Title: GAPDH Glyceraldehyde-3-phosphate dehydrogenase in Glycine max

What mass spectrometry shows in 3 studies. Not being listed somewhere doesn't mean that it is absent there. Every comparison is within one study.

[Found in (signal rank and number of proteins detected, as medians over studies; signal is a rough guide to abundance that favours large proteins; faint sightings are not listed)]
seed  no. 150 of 3500 (1 study)
alternative protein food  no. 190 of 4300 (1 study)
leaf  no. 590 of 1900 (1 study)